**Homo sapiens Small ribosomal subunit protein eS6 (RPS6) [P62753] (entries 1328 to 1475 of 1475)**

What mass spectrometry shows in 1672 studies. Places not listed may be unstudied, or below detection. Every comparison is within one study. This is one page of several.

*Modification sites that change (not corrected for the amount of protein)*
* S235 phosphorylation (P62753): human primary CD8+ T cells; prostaglandin E2 vs untreated: 6.4x higher (n=5)
* S235 phosphorylation (P62753): human coronary artery endothelial cells in culture; VEGFA (15 min) vs untreated: 3.1x higher (n=4)
* S235 phosphorylation (P62753): human DLD-1 cells; 10% serum (10 min) vs untreated: 3x higher (n=4)
* S235 phosphorylation (P62753): patient-derived glioblastoma stem-like cells grown in culture; Humanin (200 nM, 12 h) vs untreated: 3.4x higher (n=3)
* S235 phosphorylation (P62753): human HCT116 cells; Salmonella infection (2 h) vs uninfected: 2x higher (n=3)
* S235 phosphorylation (P62753): human HMEC-1 microvascular endothelial cells; cardiac progenitor cell EVs (30 min) vs PBS: 1.9x higher (n=3)
* S235 phosphorylation (P62753): human HMEC-1 microvascular endothelial cells; calcium ionophore-derived EVs (30 min) vs PBS: 5.2x higher (n=3)
* S235 phosphorylation (P62753): human Jurkat T cells; activation for 15 min vs unstimulated: 2x higher (n=3)
* S235 phosphorylation (P62753): human Jurkat T cells; activation for 6 h vs unstimulated: 1.5x higher (n=3)
* S235 phosphorylation (P62753): human Jurkat T cells; activation for 18 h vs unstimulated: 2.1x higher (n=3)
* S235 phosphorylation (P62753): human OE19 oesophageal adenocarcinoma cells; lapatinib (2 h) vs DMSO: 22x lower (n=3)
* S235 phosphorylation (P62753): human OE19 oesophageal adenocarcinoma cells; lapatinib (24 h) vs DMSO: 3.4x lower (n=3)
* S235 phosphorylation (P62753): human pancreatic islets from an organ donor; GLP-1 (100 nM) vs buffer with 10 mM glucose: 5x lower (n=4)
* S235 phosphorylation (P62753): human retinal pigment epithelial cells; USP7 inhibitor (2 h) vs untreated: 1.3x lower (n=3)
* S235 phosphorylation (P62753): human retinal pigment epithelial cells; okadaic acid vs untreated: 1.4x lower (n=3)
* S235 phosphorylation (P62753): human RMS559 rhabdomyosarcoma cells (FGFR4 V550L); LY2874455 (100 nM) vs FGF1 (100 ng/ml): 20x lower (n=3)
* S235 phosphorylation (P62753): human SH-SY5Y neuroblastoma cells, serum-starved for 4 h; 1Ins analog (10 nM, 15 min) vs unstimulated: 4.7x higher (n=6)
* S235 phosphorylation (P62753): human skin-derived mast cells cultured from skin; SCF (8 min) vs untreated: quantified only in SCF 8 min (n=3)
* S235 phosphorylation (P62753): human SW-480 colorectal adenocarcinoma cells; LB-100 (4 µM, 12 h) vs untreated: 4.3x higher (n=4)
* S235 phosphorylation (P62753): human U251 glioblastoma cells; 10 µM L41 (72 h) vs untreated: 2x lower (n=4)
* S236 phosphorylation (P62753): human 5637 bladder cancer cells; hypoxia and glucose deprivation vs normoxia and glucose-replete: 36x lower (n=3)
* S236 phosphorylation (P62753): human 59M ovarian cancer cells; CT45 siRNA vs control siRNA, untreated: 1.7x higher (n=4)
* S236 phosphorylation (P62753): human 59M ovarian cancer cells; CT45 siRNA vs control siRNA, carboplatin: 2x higher (n=4)
* S236 phosphorylation (P62753): human ACHN kidney cancer cells with RICTOR shRNA; ionizing irradiation vs not irradiated, RICTOR knockdown: 21x lower (n=4)
* S236 phosphorylation (P62753): human BE(2)-C MYCN-amplified neuroblastoma cells; DPI vs untreated: 7.9x lower (n=3)
* S236 phosphorylation (P62753): human BL-2 Burkitt lymphoma cells; rapamycin vs DMSO, both with anti-IgM: 5.2x lower (n=2)
* S236 phosphorylation (P62753): human BT20 breast cancer cells; FGF7 (8 min) vs untreated: 9x higher (n=2)
* S236 phosphorylation (P62753): human coronary artery endothelial cells in culture; VEGFA (15 min) vs untreated: 2.8x higher (n=4)
* S236 phosphorylation (P62753): human D425 medulloblastoma cells; Prostetin (250 nM, 1 h) vs DMSO, both stimulated with bFGF: 1.6x higher (n=3)
* S236 phosphorylation (P62753): patient-derived glioblastoma stem-like cells grown in culture; Humanin (200 nM, 12 h) vs untreated: 2.3x higher (n=3)
* S236 phosphorylation (P62753): human HaCaT cells; 10% serum (10 min) vs untreated: 4.8x higher (n=4)
* S236 phosphorylation (P62753): human HCT116 cells; Salmonella infection (2 h) vs uninfected: 4.8x higher (n=3)
* S236 phosphorylation (P62753): human HCT116 cells; Salmonella infection for 2 h vs 30 min: 4.6x higher (n=3)
* S236 phosphorylation (P62753): human HMEC-1 microvascular endothelial cells; calcium ionophore-derived EVs (30 min) vs PBS: 1.5x higher (n=3)
* S236 phosphorylation (P62753): human Jurkat T cells; activation for 15 min vs unstimulated: 1.6x higher (n=3)
* S236 phosphorylation (P62753): human MIA PaCa-2 pancreatic cancer cells; MRTX1257 (24 h) vs DMSO: 2.8x higher (n=4)
* S236 phosphorylation (P62753): human MIA PaCa-2 cells; 10% serum (10 min) vs untreated: 2.1x higher (n=4)
* S236 phosphorylation (P62753): human OVCAR5 ovarian cancer cells; cisplatin for 24 h vs untreated, V5-CT45 cells: 1.9x higher (n=4)
* S236 phosphorylation (P62753): human pancreatic ductal adenocarcinoma cells; copanlisib (24 h) vs vehicle control (24 h): 3.1x lower (n=3)
* S236 phosphorylation (P62753): human pancreatic ductal adenocarcinoma cells; copanlisib plus subasumstat (24 h) vs vehicle control (24 h): 3.5x lower (n=3)
* S236 phosphorylation (P62753): human retinal pigment epithelial cells; okadaic acid vs untreated: 1.3x lower (n=3)
* S236 phosphorylation (P62753): human RMS559 rhabdomyosarcoma cells (FGFR4 V550L); LY2874455 (100 nM) vs FGF1 (100 ng/ml): 8.3x lower (n=3)
* S236 phosphorylation (P62753): human pluripotent stem cells differentiating into cerebral organoids; 4 days vs 0 min of differentiation: 1.4x lower (n=4)
* S236 phosphorylation (P62753): human pluripotent stem cells differentiating into cerebral organoids; 8 days vs 0 min of differentiation: 1.7x lower (n=4)
* S236 phosphorylation (P62753): human SW-480 colorectal adenocarcinoma cells; LB-100 (4 µM, 12 h) vs untreated: 2.2x higher (n=4)
* S236 phosphorylation (P62753): human T24 bladder cancer cells; hypoxia and glucose deprivation vs normoxia and glucose-replete: 45x lower (n=3)
* S236 phosphorylation (P62753): human U251 glioblastoma cells; 10 µM L41 (72 h) vs untreated: 1.5x lower (n=4)
* S236 and/or S240 phosphorylation (P62753): human skin-derived mast cells cultured from skin; SCF (8 min) vs untreated: 40x higher (n=3)
* S240 phosphorylation (P62753): human 5637 bladder cancer cells; hypoxia and glucose deprivation vs normoxia and glucose-replete: 18x lower (n=3)
* S240 phosphorylation (P62753): human 59M ovarian cancer cells; CT45 siRNA vs control siRNA, carboplatin: 1.7x higher (n=4)
* S240 phosphorylation (P62753): human A549 cells; HBSS starvation (1 h) vs fed DMEM: 3.4x lower (n=6)
* S240 phosphorylation (P62753): human BE(2)-C MYCN-amplified neuroblastoma cells; MitoQ vs untreated: 3.3x lower (n=3)
* S240 phosphorylation (P62753): human BE(2)-C MYCN-amplified neuroblastoma cells; DPI vs untreated: 3x lower (n=3)
* S240 phosphorylation (P62753): human BE(2)-C MYCN-amplified neuroblastoma cells; vincristine vs untreated: 2.9x lower (n=3)
* S240 phosphorylation (P62753): human BL-2 Burkitt lymphoma cells; rapamycin vs DMSO, both with anti-IgM: 3.6x lower (n=2)
* S240 phosphorylation (P62753): human coronary artery endothelial cells in culture; VEGFA (15 min) vs untreated: 2.9x higher (n=4)
* S240 phosphorylation (P62753): human D425 medulloblastoma cells; Prostetin (250 nM, 1 h) vs DMSO, both stimulated with bFGF: 1.4x higher (n=3)
* S240 phosphorylation (P62753): human HaCaT cells; 10% serum (10 min) vs untreated: 4.6x higher (n=4)
* S240 phosphorylation (P62753): human HCT116 cells; Salmonella infection (2 h) vs uninfected: 2x higher (n=3)
* S240 phosphorylation (P62753): human HCT116 cells; Salmonella infection for 2 h vs 30 min: 1.8x higher (n=3)
* S240 phosphorylation (P62753): human hepatocellular carcinoma cells, phosphopeptide-enriched; glucagon vs vehicle: 1.7x lower (n=4)
* S240 phosphorylation (P62753): human Jurkat T cells; activation for 15 min vs unstimulated: 1.6x higher (n=3)
* S240 phosphorylation (P62753): human MCF-7 breast cancer cells; FGF4 (1 h) vs untreated: 2.3x higher (n=3)
* S240 phosphorylation (P62753): human MIA PaCa-2 cells; 10% serum (10 min) vs untreated: 2.1x higher (n=4)
* S240 phosphorylation (P62753): human OE19 oesophageal adenocarcinoma cells; lapatinib (2 h) vs DMSO: 13x lower (n=3)
* S240 phosphorylation (P62753): human OE19 oesophageal adenocarcinoma cells; lapatinib (24 h) vs DMSO: 3.9x lower (n=3)
* S240 phosphorylation (P62753): human OVCAR5 ovarian cancer cells; cisplatin for 24 h vs untreated, V5-CT45 cells: 1.9x higher (n=4)
* S240 phosphorylation (P62753): human OVCAR-8 ovarian cancer cells; brigatinib (2.5 µM, 24 h) vs untreated: 2.1x lower (n=3)
* S240 phosphorylation (P62753): human PANC-1 pancreatic carcinoma cells; vvDD-IL2 vaccinia virus infection vs mock: 1.4x higher (n=4)
* S240 phosphorylation (P62753): human retinal pigment epithelial cells; USP7 inhibitor (2 h) vs untreated: 1.6x lower (n=3)
* S240 phosphorylation (P62753): human retinal pigment epithelial cells; USP7 inhibitor (4 h) vs untreated: 1.5x lower (n=2)
* S240 phosphorylation (P62753): human retinal pigment epithelial cells; okadaic acid vs untreated: 1.3x lower (n=3)
* S240 phosphorylation (P62753): human RMS559 rhabdomyosarcoma cells (FGFR4 V550L); LY2874455 (100 nM) vs FGF1 (100 ng/ml): 8x lower (n=3)
* S240 phosphorylation (P62753): human RPE1 epithelial cells; DYRK1B-SFB overexpression (doxycycline, 36 h) vs DYRK1B control line: 1.3x lower (n=2)
* S240 phosphorylation (P62753): human pluripotent stem cells differentiating into cerebral organoids; 8 days vs 0 min of differentiation: 1.4x lower (n=4)
* S240 phosphorylation (P62753): human SW-480 colorectal adenocarcinoma cells; LB-100 (4 µM, 12 h) vs untreated: 2.5x higher (n=4)
* S240 phosphorylation (P62753): human SW837 colorectal cancer cells; MRTX1257 (24 h) vs DMSO: 1.6x lower (n=4)
* S240 phosphorylation (P62753): human T24 bladder cancer cells; hypoxia and glucose deprivation vs normoxia and glucose-replete: 71x lower (n=3)
* S240 phosphorylation (P62753): human U251 glioblastoma cells; 10 µM L41 (72 h) vs untreated: 1.5x lower (n=4)
* S242 phosphorylation (P62753): human 59M ovarian cancer cells; CT45 siRNA vs control siRNA, untreated: 2.8x higher (n=4)
* S242 phosphorylation (P62753): human 59M ovarian cancer cells; CT45 siRNA vs control siRNA, carboplatin: 2x higher (n=4)
* S242 phosphorylation (P62753): human BL-2 Burkitt lymphoma cells; rapamycin vs DMSO, both with anti-IgM: 8.7x lower (n=2)
* S242 phosphorylation (P62753): patient-derived glioblastoma stem-like cells grown in culture; Humanin (200 nM, 12 h) vs untreated: 2x higher (n=3)
* S242 phosphorylation (P62753): human HCT116 cells; Salmonella infection (2 h) vs uninfected: 2.1x higher (n=3)
* S242 phosphorylation (P62753): human HCT116 cells; Salmonella infection for 2 h vs 30 min: 2.9x higher (n=3)
* S242 phosphorylation (P62753): human iPSC-derived alveolar epithelial type 2 cells carrying doxycycline-inducible KRAS G12D; doxycycline-induced KRAS G12D vs vehicle: 1.5x higher (n=4)
* S242 phosphorylation (P62753): human retinal pigment epithelial cells; USP7 inhibitor (2 h) vs untreated: 1.9x lower (n=3)
* S242 phosphorylation (P62753): human retinal pigment epithelial cells; USP7 inhibitor (4 h) vs untreated: 3.6x lower (n=2)
* S242 phosphorylation (P62753): human retinal pigment epithelial cells; okadaic acid vs untreated: 1.6x lower (n=3)
* S242 phosphorylation (P62753): differentiated human SGBS adipocytes at day 12; 2 µM rosiglitazone vs solvent control: 3.7x lower (n=4)
* S242 phosphorylation (P62753): differentiated human SGBS adipocytes at day 12 vs human SGBS preadipocytes; differentiated adipocytes (solvent) vs preadipocytes: 4.5x higher (n=4)
* S244 phosphorylation (P62753): human 5637 bladder cancer cells; hypoxia and glucose deprivation vs normoxia and glucose-replete: quantified only in 5637 normoxia (n=3)
* S244 phosphorylation (P62753): human 59M ovarian cancer cells; CT45 siRNA vs control siRNA, untreated: 1.8x higher (n=4)
* S244 phosphorylation (P62753): human 59M ovarian cancer cells; CT45 siRNA vs control siRNA, carboplatin: 1.9x higher (n=4)
* S244 phosphorylation (P62753): human A549 cells; HBSS starvation (1 h) vs fed DMEM: 7.3x lower (n=6)
* S244 phosphorylation (P62753): human BL-2 Burkitt lymphoma cells; rapamycin vs DMSO, both with anti-IgM: 4x lower (n=2)
* S244 phosphorylation (P62753): human BT-474 cells; 10% serum (10 min) vs untreated: 13x higher (n=4)
* S244 phosphorylation (P62753): human cardiac myocytes (HCM) in culture; 10% serum (10 min) vs untreated: 27x higher (n=4)
* S244 phosphorylation (P62753): human D425 medulloblastoma cells; Prostetin (250 nM, 1 h) vs DMSO, both stimulated with bFGF: 1.4x higher (n=3)
* S244 phosphorylation (P62753): human DLD-1 cells; 10% serum (10 min) vs untreated: 49x higher (n=4)
* S244 phosphorylation (P62753): patient-derived glioblastoma stem-like cells grown in culture; Humanin (200 nM, 12 h) vs untreated: 1.8x higher (n=3)
* S244 phosphorylation (P62753): human HCT116 cells; Salmonella infection (2 h) vs uninfected: 2.5x higher (n=3)
* S244 phosphorylation (P62753): human HCT116 cells; Salmonella infection for 2 h vs 30 min: 2.2x higher (n=3)
* S244 phosphorylation (P62753): human MIA PaCa-2 cells; 10% serum (10 min) vs untreated: 33x higher (n=4)
* S244 phosphorylation (P62753): human PANC-1 pancreatic carcinoma cells; vvDD-IL2 vaccinia virus infection vs mock: 1.8x higher (n=4)
* S244 phosphorylation (P62753): human pancreatic ductal adenocarcinoma cells; copanlisib (24 h) vs vehicle control (24 h): 18x lower (n=3)
* S244 phosphorylation (P62753): human pancreatic ductal adenocarcinoma cells; copanlisib plus subasumstat (24 h) vs vehicle control (24 h): 10x lower (n=3)
* S244 phosphorylation (P62753): human retinal pigment epithelial cells; USP7 inhibitor (2 h) vs untreated: 2.1x lower (n=3)
* S244 phosphorylation (P62753): human retinal pigment epithelial cells; USP7 inhibitor (4 h) vs untreated: 4.2x lower (n=2)
* S244 phosphorylation (P62753): human retinal pigment epithelial cells; okadaic acid vs untreated: 1.9x lower (n=3)
* S244 phosphorylation (P62753): differentiated human SGBS adipocytes at day 12; 2 µM rosiglitazone vs solvent control: 2.6x lower (n=4)
* S244 phosphorylation (P62753): differentiated human SGBS adipocytes at day 12 vs human SGBS preadipocytes; differentiated adipocytes (solvent) vs preadipocytes: 4x higher (n=4)
* S244 phosphorylation (P62753): human pluripotent stem cells differentiating into cerebral organoids; 8 days vs 0 min of differentiation: 1.8x lower (n=4)
* S244 phosphorylation (P62753): human SW-480 colorectal adenocarcinoma cells; LB-100 (4 µM, 12 h) vs untreated: 4.1x higher (n=4)
* S244 phosphorylation (P62753): CMAS knockout THP-1 macrophages stimulated with LPS; lipid-tethered Siglec-9 glycopolypeptide vs vehicle, both with LPS for 5 min: 1.6x higher (n=3)
* S244 and/or S247 phosphorylation (P62753): human Jurkat T cells; activation for 6 h vs unstimulated: 3x higher (n=3)
* S244 and/or S247 phosphorylation (P62753): human U251 glioblastoma cells; 10 µM L41 (72 h) vs untreated: 2x lower (n=4)
* S246 phosphorylation (P62753): human BL-2 Burkitt lymphoma cells; rapamycin vs DMSO, both with anti-IgM: 5.8x lower (n=2)
* S246 phosphorylation (P62753): human PANC-1 pancreatic carcinoma cells; vvDD-IL2 vaccinia virus infection vs mock: 1.8x higher (n=4)
* S246 phosphorylation (P62753): human retinal pigment epithelial cells; USP7 inhibitor (2 h) vs untreated: 2x lower (n=3)
* S246 phosphorylation (P62753): human retinal pigment epithelial cells; USP7 inhibitor (4 h) vs untreated: 4x lower (n=2)
* S246 phosphorylation (P62753): human retinal pigment epithelial cells; okadaic acid vs untreated: 1.7x lower (n=3)
* S246 phosphorylation (P62753): human pluripotent stem cells differentiating into cerebral organoids; 4 days vs 0 min of differentiation: 2x lower (n=4)
* S246 phosphorylation (P62753): human SW-480 colorectal adenocarcinoma cells; LB-100 (4 µM, 12 h) vs untreated: 2.3x higher (n=4)
* S247 phosphorylation (P62753): human 59M ovarian cancer cells; CT45 siRNA vs control siRNA, carboplatin: 2.1x higher (n=4)
* S247 phosphorylation (P62753): human A549 cells; HBSS starvation (1 h) vs fed DMEM: 6.9x lower (n=6)
* S247 phosphorylation (P62753): human BL-2 Burkitt lymphoma cells; rapamycin vs DMSO, both with anti-IgM: 24x lower (n=2)
* S247 phosphorylation (P62753): human D425 medulloblastoma cells; Prostetin (250 nM, 1 h) vs DMSO, both stimulated with bFGF: 1.6x higher (n=3)
* S247 phosphorylation (P62753): human HCT116 cells; Salmonella infection (2 h) vs uninfected: 2.5x higher (n=3)
* S247 phosphorylation (P62753): human HCT116 cells; Salmonella infection for 2 h vs 30 min: 1.9x higher (n=3)
* S247 phosphorylation (P62753): human MCF7 breast cancer cells; tamoxifen-resistant (TAMR) vs parental, both serum-starved and unstimulated: 17x higher (n=3)
* S247 phosphorylation (P62753): human PANC-1 pancreatic carcinoma cells; vvDD-IL2 vaccinia virus infection vs mock: 1.9x higher (n=4)
* S247 phosphorylation (P62753): human retinal pigment epithelial cells; USP7 inhibitor (2 h) vs untreated: 2x lower (n=3)
* S247 phosphorylation (P62753): human retinal pigment epithelial cells; USP7 inhibitor (4 h) vs untreated: 3.9x lower (n=2)
* S247 phosphorylation (P62753): human retinal pigment epithelial cells; okadaic acid vs untreated: 1.7x lower (n=3)
* S247 phosphorylation (P62753): human SW-480 colorectal adenocarcinoma cells; LB-100 (4 µM, 12 h) vs untreated: 5.3x higher (n=4)
* T241 phosphorylation (P62753): human BL-2 Burkitt lymphoma cells; rapamycin vs DMSO, both with anti-IgM: 6.2x lower (n=2)
* T241 phosphorylation (P62753): human HCT116 cells; Salmonella infection (2 h) vs uninfected: 2.5x higher (n=3)
* T241 phosphorylation (P62753): human HCT116 cells; Salmonella infection for 2 h vs 30 min: 2.7x higher (n=3)
* T241 phosphorylation (P62753): human foreskin fibroblast HFF-1 cells; monkeypox virus infection (24 h) vs mock: 7.2x lower (n=5)
* T241 phosphorylation (P62753): human OVCAR5 ovarian cancer cells; cisplatin for 24 h vs untreated, V5-CT45 cells: 7x higher (n=4)
* T241 phosphorylation (P62753): human PANC-1 pancreatic carcinoma cells; vvDD-IL2 vaccinia virus infection vs mock: 1.7x higher (n=4)
* T241 phosphorylation (P62753): human retinal pigment epithelial cells; USP7 inhibitor (2 h) vs untreated: 2x lower (n=3)
* T241 phosphorylation (P62753): human retinal pigment epithelial cells; USP7 inhibitor (4 h) vs untreated: 2.6x lower (n=2)
* T241 phosphorylation (P62753): human retinal pigment epithelial cells; okadaic acid vs untreated: 1.5x lower (n=3)
* T241 phosphorylation (P62753): human RPE1 epithelial cells; DYRK1B-SFB overexpression (doxycycline, 36 h) vs DYRK1B control line: 2x higher (n=2)
* T241 phosphorylation (P62753): human SH-SY5Y neuroblastoma cells, serum-starved for 4 h; 1Ins analog (10 nM, 15 min) vs unstimulated: quantified only in 1Ins analog (n=6)
* T241 phosphorylation (P62753): human pluripotent stem cells differentiating into cerebral organoids; 8 days vs 0 min of differentiation: 1.7x lower (n=4)